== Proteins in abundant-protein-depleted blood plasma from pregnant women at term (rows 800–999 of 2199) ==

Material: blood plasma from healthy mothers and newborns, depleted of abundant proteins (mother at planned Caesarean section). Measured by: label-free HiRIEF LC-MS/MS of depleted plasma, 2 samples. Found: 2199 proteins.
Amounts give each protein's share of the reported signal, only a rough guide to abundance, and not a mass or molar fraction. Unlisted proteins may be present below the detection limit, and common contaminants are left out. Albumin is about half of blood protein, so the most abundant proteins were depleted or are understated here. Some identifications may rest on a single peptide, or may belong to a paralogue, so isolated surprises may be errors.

ERP44 (Endoplasmic reticulum resident protein 44) [Q9BS26]: 70 ppm
LVRN (Aminopeptidase Q) [Q6Q4G3]: 69 ppm, found in 1 of 2
DDT (D-dopachrome decarboxylase) [P30046]: 69 ppm
SORD (Sorbitol dehydrogenase) [Q00796]: 68 ppm
JCHAIN (Immunoglobulin J chain) [P01591]: 68 ppm, found in 1 of 2
TPM3 (Tropomyosin alpha-3 chain) [P06753]: 68 ppm
GPC3 (Glypican-3) [P51654]: 68 ppm
KIT (v-kit Hardy-Zuckerman 4 feline sarcoma viral oncogene homolog) [ENSP00000390987]: 68 ppm, found in 1 of 2
PARVB (Beta-parvin) [Q9HBI1]: 68 ppm, found in 1 of 2
ENSP00000479675: 67 ppm, found in 1 of 2
DPP7 (Dipeptidyl peptidase 2) [Q9UHL4]: 67 ppm
IGLV1-51 (Immunoglobulin lambda variable 1-51) [P01701]: 67 ppm, found in 1 of 2
GALNT12 (Polypeptide N-acetylgalactosaminyltransferase 12) [Q8IXK2]: 67 ppm, found in 1 of 2
EMILIN1 (EMILIN-1) [Q9Y6C2]: 67 ppm, found in 1 of 2
CAPZB (capping protein (actin filament) muscle Z-line, beta) [ENSP00000364286]: 67 ppm
HBD (hemoglobin, delta) [ENSP00000369654]: 66 ppm
IGFBP6 (Insulin-like growth factor-binding protein 6) [P24592]: 66 ppm
SERPINA12 (Serpin A12) [Q8IW75]: 66 ppm
ADAMTS1 (A disintegrin and metalloproteinase with thrombospondin motifs 1) [Q9UHI8]: 65 ppm, found in 1 of 2
HPD (4-hydroxyphenylpyruvate dioxygenase) [P32754]: 65 ppm, found in 1 of 2
SEMA3G (Semaphorin-3G) [Q9NS98]: 65 ppm
ENG (Endoglin) [P17813]: 65 ppm
IGFBP5 (Insulin-like growth factor-binding protein 5) [P24593]: 65 ppm
FURIN (Furin) [P09958]: 64 ppm
CKB (Creatine kinase B-type) [P12277]: 63 ppm, found in 1 of 2
DIPK2B (Divergent protein kinase domain 2B) [Q9H7Y0]: 63 ppm, found in 1 of 2
VCP (Transitional endoplasmic reticulum ATPase) [P55072]: 63 ppm
IARS2 (Isoleucine--tRNA ligase, mitochondrial) [Q9NSE4]: 63 ppm, found in 1 of 2
FRMPD1 (FERM and PDZ domain-containing protein 1) [Q5SYB0]: 63 ppm, found in 1 of 2
PVR (Poliovirus receptor) [P15151]: 62 ppm
PRNP (Major prion protein) [P04156]: 62 ppm
AKAP12 (A-kinase anchor protein 12) [Q02952]: 62 ppm
IGHV4-28 (Immunoglobulin heavy variable 4-28) [A0A0C4DH34]: 62 ppm, found in 1 of 2
CLIC1 (Chloride intracellular channel protein 1) [O00299]: 61 ppm
THBS2 (Thrombospondin-2) [P35442]: 61 ppm
ART3 (Ecto-ADP-ribosyltransferase 3) [Q13508]: 61 ppm
MGP (Matrix Gla protein) [P08493]: 61 ppm
RECK (Reversion-inducing cysteine-rich protein with Kazal motifs) [O95980]: 61 ppm
TGFBR3 (Transforming growth factor beta receptor type 3) [Q03167]: 60 ppm
CD1C (CD1c molecule) [ENSP00000408755]: 60 ppm, found in 1 of 2
GANAB (Neutral alpha-glucosidase AB) [Q14697]: 60 ppm
FGFBP2 (Fibroblast growth factor-binding protein 2) [Q9BYJ0]: 59 ppm
CD59 (CD59 molecule, complement regulatory protein) [ENSP00000437122]: 59 ppm, found in 1 of 2
PLOD3 (Multifunctional procollagen lysine hydroxylase and glycosyltransferase LH3) [O60568]: 59 ppm
ARSA (Arylsulfatase A) [P15289]: 59 ppm
CTHRC1 (Collagen triple helix repeat-containing protein 1) [Q96CG8]: 59 ppm
CDH13 (cadherin 13) [ENSP00000454435]: 59 ppm
TTK (TTK protein kinase) [ENSP00000424851]: 59 ppm, found in 1 of 2
KLRF1 (Killer cell lectin-like receptor subfamily F member 1) [Q9NZS2]: 59 ppm, found in 1 of 2
REG3A (Regenerating islet-derived protein 3-alpha) [Q06141]: 58 ppm
TRPA1 (transient receptor potential cation channel, subfamily A, member 1) [ENSP00000428151]: 58 ppm, found in 1 of 2
IGHV3-53 (Immunoglobulin heavy variable 3-53) [P01767]: 58 ppm, found in 1 of 2
IGHV3OR16-12 (immunoglobulin heavy variable 3/OR16-12 (non-functional)) [ENSP00000474013]: 58 ppm, found in 1 of 2
ZNF534 (Zinc finger protein 534) [Q76KX8]: 58 ppm, found in 1 of 2
S100A8 (Protein S100-A8) [P05109]: 58 ppm
PTPRG (Receptor-type tyrosine-protein phosphatase gamma) [P23470]: 58 ppm
CAPN2 (Calpain-2 catalytic subunit) [P17655]: 58 ppm
GLB1 (Beta-galactosidase) [P16278]: 58 ppm
CAP1 (Adenylyl cyclase-associated protein 1) [Q01518]: 57 ppm
ATG3 (Ubiquitin-like-conjugating enzyme ATG3) [Q9NT62]: 57 ppm, found in 1 of 2
SEMA6D (Semaphorin-6D) [Q8NFY4]: 56 ppm
DMKN (Dermokine) [Q6E0U4]: 56 ppm
PEBP4 (Phosphatidylethanolamine-binding protein 4) [Q96S96]: 56 ppm
NOTCH4 (Neurogenic locus notch homolog protein 4) [Q99466]: 56 ppm
ATF6B (Cyclic AMP-dependent transcription factor ATF-6 beta) [Q99941]: 56 ppm
CALM1 (calmodulin 1 (phosphorylase kinase, delta)) [ENSP00000403491]: 56 ppm, found in 1 of 2
DCBLD1 (Discoidin, CUB and LCCL domain-containing protein 1) [Q8N8Z6]: 55 ppm
TCN2 (transcobalamin II) [ENSP00000394184]: 55 ppm
PGM1 (Phosphoglucomutase-1) [P36871]: 55 ppm
TFR2 (Transferrin receptor protein 2) [Q9UP52]: 55 ppm
HYAL1 (Hyaluronidase-1) [Q12794]: 54 ppm
DHX40 (Probable ATP-dependent RNA helicase DHX40) [Q8IX18]: 54 ppm, found in 1 of 2
SPDYA (speedy/RINGO cell cycle regulator family member A) [ENSP00000414086]: 54 ppm, found in 1 of 2
PTPRS (protein tyrosine phosphatase, receptor type, S) [ENSP00000269907]: 54 ppm
SH3BGRL (Adapter SH3BGRL) [O75368]: 54 ppm
GSTT1 (glutathione S-transferase theta 1) [ENSP00000486973]: 53 ppm, found in 1 of 2
HNRNPH1 (heterogeneous nuclear ribonucleoprotein H1 (H)) [ENSP00000429481]: 53 ppm, found in 1 of 2
CYB5R3 (cytochrome b5 reductase 3) [ENSP00000403439]: 53 ppm, found in 1 of 2
CST1 (Cystatin-SN) [P01037]: 53 ppm
SIL1 (Nucleotide exchange factor SIL1) [Q9H173]: 53 ppm
ARPC1B (actin related protein 2/3 complex, subunit 1B, 41kDa) [ENSP00000252725]: 53 ppm
ATIC (Bifunctional purine biosynthesis protein ATIC) [P31939]: 53 ppm
ACO1 (Cytoplasmic aconitate hydratase) [P21399]: 52 ppm
PSMA4 (Proteasome subunit alpha type-4) [P25789]: 52 ppm
PLIN3 (Perilipin-3) [O60664]: 52 ppm
CA3 (Carbonic anhydrase 3) [P07451]: 52 ppm
CRELD1 (Protein disulfide isomerase CRELD1) [Q96HD1]: 52 ppm
MENT (Protein MENT) [Q9BUN1]: 51 ppm, found in 1 of 2
SPP2 (Secreted phosphoprotein 24) [Q13103]: 51 ppm
KHK (ketohexokinase (fructokinase)) [ENSP00000404741]: 51 ppm
PLS3 (Plastin-3) [P13797]: 50 ppm
RAB5C (RAB5C, member RAS oncogene family) [ENSP00000467144]: 50 ppm, found in 1 of 2
BST1 (ADP-ribosyl cyclase/cyclic ADP-ribose hydrolase 2) [Q10588]: 50 ppm
PPIC (Peptidyl-prolyl cis-trans isomerase C) [P45877]: 50 ppm
GKN1 (Gastrokine-1) [Q9NS71]: 50 ppm
BID (BH3 interacting domain death agonist) [ENSP00000382674]: 50 ppm, found in 1 of 2
NTM (Neurotrimin) [Q9P121]: 50 ppm
CR1 (Complement receptor type 1) [P17927]: 50 ppm, found in 1 of 2
ECM2 (Extracellular matrix protein 2) [O94769]: 49 ppm
MFAP4 (Microfibril-associated glycoprotein 4) [P55083]: 49 ppm
TFPI (Tissue factor pathway inhibitor) [P10646]: 49 ppm
LSAMP (limbic system-associated membrane protein) [ENSP00000443429]: 49 ppm, found in 1 of 2
SDF4 (stromal cell derived factor 4) [ENSP00000353094]: 49 ppm
MPO (Myeloperoxidase) [P05164]: 49 ppm
OR2T7 (olfactory receptor, family 2, subfamily T, member 7) [ENSP00000475521]: 49 ppm, found in 1 of 2
SULF2 (Extracellular sulfatase Sulf-2) [Q8IWU5]: 49 ppm
PCDH17 (Protocadherin-17) [O14917]: 48 ppm
UGP2 (UTP--glucose-1-phosphate uridylyltransferase) [Q16851]: 48 ppm
PSMB3 (Proteasome subunit beta type-3) [P49720]: 48 ppm
HSPA4 (Heat shock 70 kDa protein 4) [P34932]: 48 ppm
GLDN (Gliomedin) [Q6ZMI3]: 48 ppm
CANT1 (Soluble calcium-activated nucleotidase 1) [Q8WVQ1]: 48 ppm
CSF1 (Macrophage colony-stimulating factor 1) [P09603]: 47 ppm
MYRF (Myelin regulatory factor) [Q9Y2G1]: 47 ppm, found in 1 of 2
GPC1 (Glypican-1) [P35052]: 47 ppm
FGFR1 (Fibroblast growth factor receptor 1) [P11362]: 47 ppm
FUCA1 (Tissue alpha-L-fucosidase) [P04066]: 47 ppm
ENSP00000486977: 47 ppm, found in 1 of 2
DNPEP (Aspartyl aminopeptidase) [Q9ULA0]: 46 ppm, found in 1 of 2
PYGL (Glycogen phosphorylase, liver form) [P06737]: 46 ppm
ZDHHC21 (Palmitoyltransferase ZDHHC21) [Q8IVQ6]: 46 ppm, found in 1 of 2
ENPP1 (ectonucleotide pyrophosphatase/phosphodiesterase 1) [ENSP00000354238]: 46 ppm
LMTK2 (Serine/threonine-protein kinase LMTK2) [Q8IWU2]: 46 ppm, found in 1 of 2
ITM2B (integral membrane protein 2B) [ENSP00000367828]: 45 ppm
NT5E (5'-nucleotidase) [P21589]: 45 ppm
CHRDL1 (chordin-like 1) [ENSP00000361115]: 45 ppm, found in 1 of 2
IGHV1-24 (Immunoglobulin heavy variable 1-24) [A0A0C4DH33]: 45 ppm, found in 1 of 2
RAB15 (RAB15, member RAS oncogene family) [ENSP00000464662]: 45 ppm, found in 1 of 2
RAB39A (Ras-related protein Rab-39A) [Q14964]: 45 ppm, found in 1 of 2
DCHS1 (Protocadherin-16) [Q96JQ0]: 45 ppm
GALNT10 (Polypeptide N-acetylgalactosaminyltransferase 10) [Q86SR1]: 44 ppm
ERVMER34-1 (Endogenous retroviral envelope protein HEMO) [Q9H9K5]: 44 ppm
IL6R (interleukin 6 receptor) [ENSP00000423668]: 44 ppm
IQGAP2 (IQ motif containing GTPase activating protein 2) [ENSP00000421097]: 44 ppm, found in 1 of 2
RPS21 (ribosomal protein S21) [ENSP00000388332]: 44 ppm, found in 1 of 2
ASPH (Aspartyl/asparaginyl beta-hydroxylase) [Q12797]: 44 ppm
IGHV1-69 (Immunoglobulin heavy variable 1-69) [P01742]: 43 ppm, found in 1 of 2
SEMA3F (sema domain, immunoglobulin domain (Ig), short basic domain, secreted, (semaphorin) 3F) [ENSP00000388931]: 43 ppm
BLVRA (Biliverdin reductase A) [P53004]: 43 ppm
FAM171A1 (family with sequence similarity 171, member A1) [ENSP00000407796]: 43 ppm, found in 1 of 2
FAM3C (Protein FAM3C) [Q92520]: 43 ppm
CTSF (Cathepsin F) [Q9UBX1]: 43 ppm
MTAP (methylthioadenosine phosphorylase) [ENSP00000369519]: 43 ppm, found in 1 of 2
MEPE (matrix extracellular phosphoglycoprotein) [ENSP00000422747]: 43 ppm, found in 1 of 2
OTUB1 (OTU deubiquitinase, ubiquitin aldehyde binding 1) [ENSP00000441328]: 43 ppm, found in 1 of 2
IDE (Insulin-degrading enzyme) [P14735]: 42 ppm, found in 1 of 2
ECI1 (Enoyl-CoA delta isomerase 1, mitochondrial) [P42126]: 42 ppm, found in 1 of 2
PPP3CA (Protein phosphatase 3 catalytic subunit alpha) [Q08209]: 42 ppm, found in 1 of 2
IGHJ2 (immunoglobulin heavy joining 2) [ENSP00000419748]: 42 ppm, found in 1 of 2
PI15 (Peptidase inhibitor 15) [O43692]: 41 ppm, found in 1 of 2
TGFB1 (Transforming growth factor beta-1 proprotein) [P01137]: 41 ppm
CDH2 (Cadherin-2) [P19022]: 41 ppm
ALDH2 (Aldehyde dehydrogenase, mitochondrial) [P05091]: 41 ppm, found in 1 of 2
CSTB (Cystatin-B) [P04080]: 41 ppm
IL7R (Interleukin-7 receptor subunit alpha) [P16871]: 41 ppm, found in 1 of 2
IGHV3-49 (immunoglobulin heavy variable 3-49) [ENSP00000478467]: 41 ppm, found in 1 of 2
ILF2 (interleukin enhancer binding factor 2) [ENSP00000482909]: 41 ppm, found in 1 of 2
SHBG (Sex hormone-binding globulin) [P04278]: 41 ppm, found in 1 of 2
CLIC4 (Chloride intracellular channel protein 4) [Q9Y696]: 40 ppm, found in 1 of 2
CEMIP (Cell migration-inducing and hyaluronan-binding protein) [Q8WUJ3]: 40 ppm
ITGA2 (Integrin alpha-2) [P17301]: 40 ppm
SEC14L2 (SEC14-like protein 2) [O76054]: 40 ppm, found in 1 of 2
VMO1 (Vitelline membrane outer layer protein 1 homolog) [Q7Z5L0]: 40 ppm
NTRK3 (NT-3 growth factor receptor) [Q16288]: 40 ppm
IGLV3-19 (Immunoglobulin lambda variable 3-19) [P01714]: 39 ppm, found in 1 of 2
P4HB (Protein disulfide-isomerase) [P07237]: 39 ppm
GDF15 (Growth/differentiation factor 15) [Q99988]: 39 ppm
ST3GAL1 (ST3 beta-galactoside alpha-2,3-sialyltransferase 1) [ENSP00000414073]: 39 ppm
IGLV2-18 (Immunoglobulin lambda variable 2-18) [A0A075B6J9]: 39 ppm, found in 1 of 2
DLD (Dihydrolipoyl dehydrogenase, mitochondrial) [P09622]: 39 ppm
TFF2 (Trefoil factor 2) [Q03403]: 39 ppm, found in 1 of 2
DDX60 (Probable ATP-dependent RNA helicase DDX60) [Q8IY21]: 39 ppm, found in 1 of 2
LRP11 (Low-density lipoprotein receptor-related protein 11) [Q86VZ4]: 39 ppm, found in 1 of 2
PRAP1 (Proline-rich acidic protein 1) [Q96NZ9]: 39 ppm
NECTIN2 (Nectin-2) [Q92692]: 39 ppm
GPX1 (glutathione peroxidase 1) [ENSP00000478837]: 39 ppm
IGHV3OR16-9 (immunoglobulin heavy variable 3/OR16-9 (non-functional)) [ENSP00000474363]: 39 ppm, found in 1 of 2
PITHD1 (PITH domain-containing protein 1) [Q9GZP4]: 38 ppm, found in 1 of 2
VCAN (Versican core protein) [P13611]: 38 ppm
MMP9 (Matrix metalloproteinase-9) [P14780]: 38 ppm
MADCAM1 (Mucosal addressin cell adhesion molecule 1) [Q13477]: 38 ppm
IMPA1 (Inositol monophosphatase 1) [P29218]: 38 ppm, found in 1 of 2
GRHL3 (Grainyhead-like protein 3 homolog) [Q8TE85]: 38 ppm, found in 1 of 2
GSTM2 (glutathione S-transferase mu 2 (muscle)) [ENSP00000358842]: 38 ppm, found in 1 of 2
GLG1 (golgi glycoprotein 1) [ENSP00000454218]: 38 ppm, found in 1 of 2
PGAM1 (Phosphoglycerate mutase 1) [P18669]: 38 ppm
IGKV2D-40 (immunoglobulin kappa variable 2D-40) [ENSP00000452747]: 38 ppm, found in 1 of 2
ENSP00000480724: 37 ppm, found in 1 of 2
WFDC2 (WAP four-disulfide core domain protein 2) [Q14508]: 37 ppm
TCP1 (T-complex protein 1 subunit alpha) [P17987]: 37 ppm
DNAJC3 (DnaJ (Hsp40) homolog, subfamily C, member 3) [ENSP00000365991]: 37 ppm
ECE1 (endothelin converting enzyme 1) [ENSP00000388439]: 37 ppm
IGKV1-16 (Immunoglobulin kappa variable 1-16) [P04430]: 37 ppm, found in 1 of 2
NOTCH1 (notch 1) [ENSP00000277541]: 37 ppm
MGAM (Maltase-glucoamylase) [O43451]: 37 ppm
B3GALNT1 (UDP-GalNAc:beta-1,3-N-acetylgalactosaminyltransferase 1) [O75752]: 36 ppm
VWA1 (von Willebrand factor A domain-containing protein 1) [Q6PCB0]: 36 ppm
TCN1 (Transcobalamin-1) [P20061]: 36 ppm, found in 1 of 2
NEB (nebulin) [ENSP00000410961]: 36 ppm, found in 1 of 2
ADAM10 (Disintegrin and metalloproteinase domain-containing protein 10) [O14672]: 36 ppm